Title: Breast cancer anti-estrogen resistance protein 3 homolog (Bcar3), Mus musculus [Q9QZK2]

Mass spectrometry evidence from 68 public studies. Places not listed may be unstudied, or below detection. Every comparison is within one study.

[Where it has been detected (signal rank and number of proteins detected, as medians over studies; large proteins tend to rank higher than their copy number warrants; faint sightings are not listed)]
MH22a cells — rank 770 of 6300 (1 study)
glomeruli — rank 2200 of 9700 (1 study)
lung adenocarcinoma cells — rank 1900 of 5500 (1 study)
MII oocytes — rank 1900 of 5200 (2 studies, 1300 to 2400)
late 1-cell embryo — rank 2100 of 5200 (2 studies, 1300 to 2900)
Hepa 1-6 cells — rank 2500 of 7800 (1 study)
activated B cells — rank 2600 of 7800 (2 studies, 2400 to 2800)
kidney glomerulus — rank 3000 of 8800 (1 study)
late 2-cell embryo — rank 2400 of 5200 (2 studies, 1700 to 3000)
full-grown oocytes — rank 2400 of 4200 (1 study)
epididymal white adipose tissue — rank 2900 of 5300 (2 studies, 2700 to 3100)
B cells — rank 3300 of 6800 (2 studies, 2900 to 3800)
subcutaneous adipose tissue — rank 3900 of 8700 (1 study)
visceral adipose tissue — rank 3900 of 8700 (1 study)
C2C12 cells — rank 3600 of 7200 (1 study)
kidney — rank 4200 of 9000 (2 studies, 3500 to 4900)
colon — rank 4200 of 8800 (3 studies, 2100 to 4800)
embryonic stem cells — rank 3500 of 5700 (2 studies)
gonadal white adipocytes — rank 4100 of 7600 (1 study)
mini-oocytes — rank 3800 of 6000 (1 study)
glomerulus — rank 3900 of 6300 (3 studies, 3300 to 5400)
liver — rank 4200 of 7400 (10 studies, middle half 3700 to 4500)
sciatic nerve — rank 4100 of 6800 (2 studies, 3400 to 4800)
colon epithelial cells — rank 4200 of 7300 (2 studies, 3800 to 4700)
cerebral cortex — rank 4300 of 7200 (3 studies, 3600 to 5600)
forebrain — rank 4500 of 7600 (1 study)
thoracic aorta — rank 4600 of 7900 (1 study)
primary myoblasts — rank 4100 of 6000 (1 study)
striatum — rank 5100 of 8800 (1 study)
lung — rank 5400 of 9400 (2 studies)
dorsal root ganglion — rank 5300 of 8800 (2 studies, 5000 to 5600)
CD8+ T cells — rank 5000 of 7700 (1 study)
brain — rank 5700 of 9700 (2 studies, 5500 to 5900)
hepatoma cells — rank 5500 of 8600 (1 study)
intestine — rank 5400 of 8000 (1 study)
brown adipose tissue — rank 5500 of 7900 (1 study)

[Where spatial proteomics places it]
cytoplasm — liver

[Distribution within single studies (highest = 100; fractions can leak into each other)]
late 1-cell embryo 100, MII oocytes 85, late 2-cell embryo 73, 4-cell embryo 35, down to morula 3
hippocampus 100, cerebral cortex 22
sciatic nerve 100, dorsal root ganglion 49, dorsal spinal cord 12

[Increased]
LPS + IL-4 stimulation vs naive, in primary B cells from mouse lymph nodes, activated in culture: 5.2x (n=3)
activated vs naive, in primary B cells from mouse lymph nodes: 1.6x (n=3)
LPS and IL-4 (24 h) vs naive, in CD19+ B cells sorted from lymph nodes of adult C57BL/6 mice: 2.1x (n=3)
Compound 27 Elovl1 inhibitor (5 days) vs vehicle, in cytoplasmic fraction of bone marrow cells from INR leukemic mice co-cultured with bone marrow endothelial cells: 1.7x (n=3)
48 h of epiblast-like cell induction vs untreated, in mouse embryonic stem cells (E14TG2a) differentiated towards epiblast-like cells: 2.4x (n=4)
IFN-γ and LPS (24 h) vs untreated, in mouse RAW264.7 macrophage cell line: 8.9x (n=3, technical repeats)
LPS vs untreated, in ROSA control knockout cells, in RAW264.7-Dox-Cas9 mouse macrophage cells with Cas9 induced by doxycycline: 2.1x (n=3)

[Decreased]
8-cell embryo vs 4-cell embryo, in mouse oocytes and preimplantation embryos: 2.3x (n=3)
rapamycin vs no rapamycin, both with anti-IgM + anti-CD40 + IL-4, in primary B cells from mouse lymph nodes, activated in culture: 1.8x (n=3)
anti-IgM + anti-CD40 (40 h) vs naive, in B cells purified from lymph nodes of adult C57BL/6 mice: 1.6x (n=3)
anti-IgM + anti-CD40 + IL-4 (40 h) vs naive, in B cells purified from lymph nodes of adult C57BL/6 mice: 1.5x (n=3)
CRM12 C. rodentium-attached cells (6 dpi) vs uninfected, in EpCAM+ colonic epithelial cells sorted from distal colon of C57BL/6 mice: 1.3x (n=3)
6-AN/Cys@ZIF-8 (24 h) vs untreated, in mouse Hepa1-6 hepatoma cells: 1.5x (n=4)
CCl4 vs olive oil control, in liver of male C57BL/6 mice: 1.3x (n=3)
IgE, IL-4 and IL-33 vs untreated, in cultured primary mouse mast cells: quantified only in untreated (n=4)
tirapazamine-resistant subline (kept in 5 µM tirapazamine) vs parental line, in mouse MH22a hepatoma cells: 1.6x (n=3)
4F mini-oocytes (day 21) vs in vivo fully grown oocytes, in oocyte-like cells (mini-oocytes) induced in culture from mouse embryonic stem cells vs fully grown oocytes collected from ovaries of mice: 2.5x (n=3)
8F mini-oocytes (day 21) vs in vivo fully grown oocytes, in oocyte-like cells (mini-oocytes) induced in culture from mouse embryonic stem cells vs fully grown oocytes collected from ovaries of mice: 3.1x (n=3)
morula vs 8-cell embryo, in mouse oocytes and preimplantation embryos: 4.8x (n=3)
spared nerve injury vs sham surgery, 14 days after, in sciatic nerve of 4-week-old male mice: 1.5x (n=6)

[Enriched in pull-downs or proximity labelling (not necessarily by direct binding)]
astrocyte TurboID pull-down vs tdTomato control pull-down, both PBS-injected, in streptavidin pull-downs of biotinylated proteins from cortex of adult mice with astrocyte-specific AAV expression: 10x (n=3)
astrocyte TurboID pull-down vs tdTomato control pull-down, both LPS-injected, in streptavidin pull-downs of biotinylated proteins from cortex of adult mice with astrocyte-specific AAV expression: 13x (n=3)
HA-Dicer pull-down vs IgG control pull-down, in anti-HA pull-downs from HA-Dicer mouse embryonic stem cells vs anti-IgG pull-downs from HA-Dicer mouse embryonic stem cells: quantified only in HA-Dicer IP (n=2)

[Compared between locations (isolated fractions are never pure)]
liver vs brain, in Mus musculus: 1.3x higher (n=2)

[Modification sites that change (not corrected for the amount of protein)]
S271 phosphorylation (Q9QZK2): day 3 vs day 1 after plating, wild-type Erk1, in mouse NIH3T3 cell clones stably expressing human Erk1: 2x higher (n=3)
S271 phosphorylation (Q9QZK2): day 3 vs day 1 after plating, Erk1 R84S, in mouse NIH3T3 cell clones stably expressing human Erk1: 2.2x higher (n=3)
S271 phosphorylation (Q9QZK2): BVD-523 vs no inhibitor, Erk1 R84S, day 3, in mouse NIH3T3 cell clones stably expressing human Erk1: 4x lower (n=3)
S312 phosphorylation (Q9QZK2): 4OHT induction of cRAF-ErT2 (2 h) vs non-induced, both with DMSO, in Erk1-knockout, Erk2-null mouse embryonic stem cells expressing analogue-sensitive Erk2 Q103A and inducible cRAF-ErT2: 2x lower (n=3)
S312 phosphorylation (Q9QZK2): 1-NM-PP1 vs DMSO pretreatment, both with 4OHT induction, in Erk1-knockout, Erk2-null mouse embryonic stem cells expressing analogue-sensitive Erk2 Q103A and inducible cRAF-ErT2: 2.1x higher (n=3)
S312 phosphorylation (Q9QZK2): TrkC D240A;D242A knock-in vs wild type, in hippocampus of 4-week-old mice: 1.4x higher (n=4)
S333 phosphorylation (Q9QZK2): wild-type ULK1 vs kinase-dead ULK1, in mouse embryonic fibroblast lysate immobilized on beads, on-bead in vitro kinase assay: 14x lower (n=3)
S358 phosphorylation (Q9QZK2): dexamethasone vs untreated, both insulin-stimulated, in mouse 3T3-L1 adipocytes differentiated in culture: 2.7x lower (n=4)
S365 phosphorylation (Q9QZK2): antimycin A vs untreated, both insulin-stimulated, in mouse 3T3-L1 adipocytes differentiated in culture: 2.9x higher (n=4)
S365 phosphorylation (Q9QZK2): antimycin A vs untreated, both unstimulated, in mouse 3T3-L1 adipocytes differentiated in culture: 2.3x higher (n=4)
S365 phosphorylation (Q9QZK2): 4OHT induction of cRAF-ErT2 (2 h) vs non-induced, both with DMSO, in Erk1-knockout, Erk2-null mouse embryonic stem cells expressing analogue-sensitive Erk2 Q103A and inducible cRAF-ErT2: 1.5x lower (n=3)
S370 phosphorylation (Q9QZK2): day 3 vs day 1 after plating, Erk1 R84H, in mouse NIH3T3 cell clones stably expressing human Erk1: 7.4x lower (n=3)
S370 phosphorylation (Q9QZK2): BVD-523 vs no inhibitor, Erk1 R84S, day 3, in mouse NIH3T3 cell clones stably expressing human Erk1: 3.4x lower (n=3)
S378 phosphorylation (Q9QZK2): Fgfr2 lacking exon 18 overexpression vs GFP, in mouse NMuMG mammary epithelial cells stably expressing the indicated construct: 1.6x lower (n=4)
S378 phosphorylation (Q9QZK2): Fgfr2 lacking exon 18 vs full-length Fgfr2, in mouse NMuMG mammary epithelial cells stably expressing the indicated construct: 1.7x lower (n=4)
S378 phosphorylation (Q9QZK2): Fgfr2 lacking exon 18 fused to Bicc1 vs full-length Fgfr2 fused to Bicc1, in mouse NMuMG mammary epithelial cells stably expressing the indicated construct: 1.8x lower (n=3)
S72 phosphorylation (Q9QZK2): TrkC D240A;D242A knock-in vs wild type, in cortex of 4-6 week-old mice: 1.4x lower (n=4)
T80 phosphorylation (Q9QZK2): dexamethasone vs untreated, both insulin-stimulated, in mouse 3T3-L1 adipocytes differentiated in culture: 1.9x lower (n=4)
Y424 phosphotyrosine (Q9QZK2): Fgfr2 lacking exon 18 vs full-length Fgfr2, in mouse NMuMG mammary epithelial cells stably expressing the indicated construct: 3.8x lower (n=3)